## AMP (entries 1 to 281 of 563)

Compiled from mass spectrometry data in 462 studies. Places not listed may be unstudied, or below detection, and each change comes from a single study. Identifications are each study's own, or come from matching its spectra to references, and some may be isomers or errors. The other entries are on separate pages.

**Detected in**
- blood plasma (Homo sapiens) [33 studies]
- liver (Mus musculus) [31 studies]
- blood plasma (Mus musculus) [19 studies]
- blood serum (Mus musculus) [19 studies]
- heart (Mus musculus) [17 studies]
- kidney (Mus musculus) [9 studies]
- cultured cells (Escherichia coli) [8 studies]
- blood serum (Homo sapiens) [7 studies]
- K562 cells (Homo sapiens) [7 studies]
- feces (Homo sapiens) [7 studies]
- brain (Mus musculus) [7 studies]
- lung (Mus musculus) [7 studies]
- liver (Rattus norvegicus) [6 studies]
- skeletal muscle (Mus musculus) [5 studies]
- bone marrow-derived macrophages (Mus musculus) [5 studies]
- cerebrospinal fluid (Mus musculus) [5 studies]
- cultured cells (Saccharomyces cerevisiae) [5 studies]
- cultured cells (Synechococcus elongatus) [5 studies]
- liver (Homo sapiens) [4 studies]
- blood (Homo sapiens) [4 studies]
- red blood cells (Homo sapiens) [4 studies]
- gastrocnemius muscle (Mus musculus) [4 studies]
- cecal contents (Mus musculus) [4 studies]
- feces (Mus musculus) [4 studies]
- CD8+ T cells (Mus musculus) [4 studies]
- hippocampus (Mus musculus) [4 studies]
- hippocampus (Rattus norvegicus) [4 studies]
- heart (Rattus norvegicus) [4 studies]
- blood plasma (Rattus norvegicus) [4 studies]
- skeletal muscle (Bos taurus) [3 studies]
- MDA-MB-231 cells (Homo sapiens) [3 studies]
- left ventricle (Homo sapiens) [3 studies]
- A549 cells (Homo sapiens) [3 studies]
- colon (Mus musculus) [3 studies]
- cortex (Mus musculus) [3 studies]
- larva (Danio rerio) [2 studies]
- liver (Danio rerio) [2 studies]
- whole body (Drosophila melanogaster) [2 studies]
- head (Drosophila melanogaster) [2 studies]
- cultured cells (Enterococcus faecalis) [2 studies]
- prostate cancer cell lines (Homo sapiens) [2 studies]
- stomach cancer cell lines (Homo sapiens) [2 studies]
- thyroid cancer cells (Homo sapiens) [2 studies]
- urinary tract cancer cells (Homo sapiens) [2 studies]
- fibroblasts (Homo sapiens) [2 studies]
- induced neurons (Homo sapiens) [2 studies]
- PC-3 cells (Homo sapiens) [2 studies]
- platelets (Homo sapiens) [2 studies]
- MCF7 cells (Homo sapiens) [2 studies]
- cerebrospinal fluid (Homo sapiens) [2 studies]
- urine (Homo sapiens) [2 studies]
- CAR T cells (Homo sapiens) [2 studies]
- xenograft tumor (Homo sapiens with Mus musculus) [2 studies]
- U2OS cells (Homo sapiens) [2 studies]
- BT-474 cells (Homo sapiens) [2 studies]
- A375 cells (Homo sapiens) [2 studies]
- cerebellum (Homo sapiens) [2 studies]
- HEK293 cells (Homo sapiens) [2 studies]
- SEM cells (Homo sapiens) [2 studies]
- cultured cells (Komagataella phaffii) [2 studies]
- blood (Mus musculus) [2 studies]
- bronchoalveolar lavage fluid (Mus musculus) [2 studies]
- lung fibroblasts (Mus musculus) [2 studies]
- placenta (Mus musculus) [2 studies]
- RAW264.7 cells (Mus musculus) [2 studies]
- quadriceps muscle (Mus musculus) [2 studies]
- brown adipose tissue (Mus musculus) [2 studies]
- CD4+ T cells (Mus musculus) [2 studies]
- peritoneal macrophages (Mus musculus) [2 studies]
- red blood cells (Mus musculus) [2 studies]
- spleen (Mus musculus) [2 studies]
- cecum (Mus musculus) [2 studies]
- retina (Mus musculus) [2 studies]
- frontal cortex (Mus musculus) [2 studies]
- right ventricle (Rattus norvegicus) [2 studies]
- cultured cells (Salmonella enterica) [2 studies]
- feces (microbial community with Mus musculus) [2 studies]
- sea ice (microbial community) [2 studies]
- seawater (microbial community) [2 studies]
- surface seawater (microbial community) [2 studies]
- cultured cells (Acinetobacter johnsonii) [1 study]
- cultured cells (Acinetobacter radioresistens) [1 study]
- eggs (Aedes albopictus) [1 study]
- whole body (Apis mellifera) [1 study]
- shoot (Arabidopsis thaliana) [1 study]
- leaf (Arabidopsis thaliana) [1 study]
- seedling shoots (Arabidopsis thaliana) [1 study]
- cultured cells (Auxenochlorella protothecoides) [1 study]
- merozoites (Babesia divergens) [1 study]
- cultured cells (Bacillus subtilis) [1 study]
- cultured cells (Beauveria bassiana) [1 study]
- blood plasma (Bos taurus) [1 study]
- uterine fluid (Bos taurus) [1 study]
- whole animal (Caenorhabditis elegans) [1 study]
- L1 larva (Caenorhabditis elegans) [1 study]
- cultured cells (Candida albicans) [1 study]
- biceps femoris muscle (Canis lupus familiaris) [1 study]
- long digital extensor muscle (Canis lupus familiaris) [1 study]
- blood serum (Canis lupus familiaris) [1 study]
- MDCK cells (Canis lupus familiaris) [1 study]
- milk (Capra hircus) [1 study]
- whole larvae (Centroptilum triangulifer) [1 study]
- protonema (Ceratodon purpureus) [1 study]
- cultured cells (Chlamydomonas reinhardtii) [1 study]
- mother bulb (Corydalis yanhusuo) [1 study]
- son bulb (Corydalis yanhusuo) [1 study]
- embryo (Danio rerio) [1 study]
- brain (Danio rerio) [1 study]
- eye (Danio rerio) [1 study]
- heart (Danio rerio) [1 study]
- intestine (Danio rerio) [1 study]
- muscle (Danio rerio) [1 study]
- blood serum (Danio rerio) [1 study]
- larva (Drosophila melanogaster) [1 study]
- whole body (Drosophila pseudoobscura) [1 study]
- whole body (Drosophila sechellia) [1 study]
- whole body (Drosophila simulans) [1 study]
- larva (Duponchelia fovealis) [1 study]
- fruit (Eriobotrya japonica) [1 study]
- cultured cells (Fusobacterium nucleatum) [1 study]
- autonomic ganglia cancer cell lines (Homo sapiens) [1 study]
- biliary tract cancer cell lines (Homo sapiens) [1 study]
- bone cancer cell lines (Homo sapiens) [1 study]
- breast cancer cell lines (Homo sapiens) [1 study]
- central nervous system cancer cell lines (Homo sapiens) [1 study]
- endometrium cancer cell lines (Homo sapiens) [1 study]
- haematopoietic and lymphoid cancer cell lines (Homo sapiens) [1 study]
- kidney cancer cell lines (Homo sapiens) [1 study]
- large intestine cancer cell lines (Homo sapiens) [1 study]
- liver cancer cell lines (Homo sapiens) [1 study]
- lung cancer cell lines (Homo sapiens) [1 study]
- esophagus cancer cell lines (Homo sapiens) [1 study]
- ovary cancer cell lines (Homo sapiens) [1 study]
- pancreas cancer cell lines (Homo sapiens) [1 study]
- pleura cancer cell lines (Homo sapiens) [1 study]
- salivary gland cancer cell lines (Homo sapiens) [1 study]
- skin cancer cell lines (Homo sapiens) [1 study]
- soft tissue cancer cell lines (Homo sapiens) [1 study]
- upper aerodigestive tract cancer cell lines (Homo sapiens) [1 study]
- A549 cells (Homo sapiens with Rickettsia parkeri) [1 study]
- natural killer cells (Homo sapiens) [1 study]
- pancreas (Homo sapiens) [1 study]
- MDA-MB-468 cells (Homo sapiens) [1 study]
- scalp (Homo sapiens) [1 study]
- glioblastoma stem cells (Homo sapiens) [1 study]
- glioma cells (Homo sapiens) [1 study]
- small airway epithelial cells (Homo sapiens) [1 study]
- small airway epithelial cells (Homo sapiens with Human metapneumovirus) [1 study]
- small airway epithelial cells (Homo sapiens with Human respiratory syncytial virus) [1 study]
- AML cell lines (Homo sapiens) [1 study]
- lung fibroblasts (Homo sapiens) [1 study]
- iPSC-derived neurons (Homo sapiens) [1 study]
- keratinocytes (Homo sapiens) [1 study]
- melanoma cells (Homo sapiens) [1 study]
- sputum (Homo sapiens) [1 study]
- pancreatic cyst fluid (Homo sapiens) [1 study]
- BeWo cells (Homo sapiens) [1 study]
- prostate (Homo sapiens) [1 study]
- HepG2 cells (Homo sapiens) [1 study]
- neuroblastoma cell lines (Homo sapiens) [1 study]
- osteosarcoma cell lines (Homo sapiens) [1 study]
- ovarian cancer cell lines (Homo sapiens) [1 study]
- pancreatic cancer cell lines (Homo sapiens) [1 study]
- soft tissue sarcoma cells (Homo sapiens) [1 study]
- upper aerodigestive cancer cells (Homo sapiens) [1 study]
- HTR-8/SVneo cells (Homo sapiens) [1 study]
- blood serum (Homo sapiens with Plasmodium falciparum) [1 study]
- NCI/ADR-RES cells (Homo sapiens) [1 study]
- 8988T cells (Homo sapiens) [1 study]
- blood platelets (Homo sapiens) [1 study]
- HT-1080 cells (Homo sapiens) [1 study]
- HaCaT cells (Homo sapiens) [1 study]
- glioblastoma (Homo sapiens) [1 study]
- HK-2 cells (Homo sapiens) [1 study]
- 786-O cells (Homo sapiens) [1 study]
- 786-M1A cells (Homo sapiens) [1 study]
- 786-M2A cells (Homo sapiens) [1 study]
- HOG cells (Homo sapiens) [1 study]
- brain organoids (Homo sapiens) [1 study]
- monocyte-derived macrophages (Homo sapiens) [1 study]
- monocyte-derived macrophages (Homo sapiens with Leishmania donovani) [1 study]
- MOLM-13 cells (Homo sapiens) [1 study]
- midbrain organoids (Homo sapiens) [1 study]
- neutrophils (Homo sapiens) [1 study]
- thyroid (Homo sapiens) [1 study]
- hPSC-derived Schwann cells (Homo sapiens) [1 study]
- fallopian tube epithelial cells (Homo sapiens) [1 study]
- ovarian cancer cells (Homo sapiens) [1 study]
- UOK262 cells (Homo sapiens) [1 study]
- inferior temporal gyrus (Homo sapiens) [1 study]
- ICC21 cells (Homo sapiens) [1 study]
- prostate tumor xenograft (Homo sapiens with Mus musculus) [1 study]
- peripheral blood mononuclear cells (Homo sapiens) [1 study]
- tumor-associated myeloid cells (Homo sapiens) [1 study]
- colorectal cancer cells (Homo sapiens) [1 study]
- esophagus (Homo sapiens) [1 study]
- KURAMOCHI cells (Homo sapiens) [1 study]
- cortical organoids (Homo sapiens) [1 study]
- CD8 CAR-T cells (Homo sapiens) [1 study]
- primary tumor (Homo sapiens) [1 study]
- metastatic tumor (Homo sapiens) [1 study]
- JHOC-5 cells (Homo sapiens) [1 study]
- skin-derived cells (Homo sapiens) [1 study]
- pulmonary artery smooth muscle cells (Homo sapiens) [1 study]
- MDA-MB-453 cells (Homo sapiens) [1 study]
- lymphoblastoid cells (Homo sapiens) [1 study]
- iPSC-derived cardiomyocytes (Homo sapiens) [1 study]
- MIA PaCa-2 cells (Homo sapiens) [1 study]
- iPSC-derived microglia (Homo sapiens) [1 study]
- red blood cells (Homo sapiens with Plasmodium falciparum) [1 study]
- CAL-51 cells (Homo sapiens) [1 study]
- A375-VR cells (Homo sapiens) [1 study]
- red blood cells (Homo sapiens with Babesia divergens) [1 study]
- MCF10A cells (Homo sapiens) [1 study]
- IMR-90 cells (Homo sapiens) [1 study]
- H1299 cells (Homo sapiens) [1 study]
- A-498 cells (Homo sapiens) [1 study]
- UMRC-2 cells (Homo sapiens) [1 study]
- UMRC-6 cells (Homo sapiens) [1 study]
- clear cell renal cell carcinoma (Homo sapiens) [1 study]
- kidney (Homo sapiens) [1 study]
- right atrium (Homo sapiens) [1 study]
- right ventricle (Homo sapiens) [1 study]
- cerebral cortex (Homo sapiens) [1 study]
- lymphoblastoid cell lines (Homo sapiens) [1 study]
- neural progenitor cells (Homo sapiens) [1 study]
- iPSC-derived forebrain neurons (Homo sapiens) [1 study]
- iPSC-derived forebrain excitatory neurons (Homo sapiens) [1 study]
- 143B cells (Homo sapiens) [1 study]
- 143B cells (Homo sapiens with Saccharomyces cerevisiae) [1 study]
- NALM-6 cells (Homo sapiens) [1 study]
- MDS-L cells (Homo sapiens) [1 study]
- SEM cells from CNS (Homo sapiens) [1 study]
- glioma stem cells (Homo sapiens) [1 study]
- pupa (Megachile rotundata) [1 study]
- cecal contents (Mesocricetus auratus) [1 study]
- juvenile (Metacarcinus magister) [1 study]
- blood plasma (Mirounga angustirostris) [1 study]
- pancreatic islets (Mus musculus) [1 study]
- duodenum content (Mus musculus) [1 study]
- epididymal white adipose tissue (Mus musculus) [1 study]
- bone marrow (Mus musculus) [1 study]
- fibroblasts (Mus musculus) [1 study]
- hindbrain (Mus musculus) [1 study]
- induced pluripotent stem cells (Mus musculus) [1 study]
- embryonic stem cells (Mus musculus) [1 study]
- feces (Mus musculus with Clostridia) [1 study]
- NIH-3T3 cells (Mus musculus) [1 study]
- glioblastoma neurospheres (Mus musculus) [1 study]
- RAW264.7 cells (Mus musculus with murine norovirus 1) [1 study]
- heart left ventricle (Mus musculus) [1 study]
- tumor interstitial fluid (Mus musculus) [1 study]
- small intestine contents (Mus musculus) [1 study]
- soft tissue sarcoma (Mus musculus) [1 study]
- intestinal organoids (Mus musculus) [1 study]
- blood plasma (Mus musculus with Plasmodium chabaudi) [1 study]
- podocytes (Mus musculus) [1 study]
- heart ventricle (Mus musculus) [1 study]
- macrophages (Mus musculus) [1 study]
- macrophages (Mus musculus with Homo sapiens) [1 study]
- stress erythroid progenitors (Mus musculus) [1 study]
- duodenum (Mus musculus) [1 study]
- skeletal muscle (tibialis anterior) (Mus musculus) [1 study]
- skeletal muscle (upper arm) (Mus musculus) [1 study]
- 4T1 cells (Mus musculus) [1 study]
- hematopoietic stem and progenitor cells (Mus musculus) [1 study]
- activated B cells (Mus musculus) [1 study]
- tumor-infiltrating neutrophils (Mus musculus) [1 study]
- cecum (Mus musculus with microbial community) [1 study]
- intestinal epithelial cells (Mus musculus) [1 study]
- Fh1fl/fl cells (Mus musculus) [1 study]
- Fh1-/- cells (Mus musculus) [1 study]
- kidney epithelial cells (Mus musculus) [1 study]
- mesenchymal stem cells (Mus musculus) [1 study]
- spleen B cells (Mus musculus) [1 study]
- hypothalamus neurons (Mus musculus) [1 study]
- blood CD8+ T cells (Mus musculus) [1 study]
- spleen and lymph node CD8+ T cells (Mus musculus) [1 study]
- dorsal vagal complex (Mus musculus) [1 study]
- choroid plexus (Mus musculus) [1 study]
- peripheral blood mononuclear cells (Mus musculus) [1 study]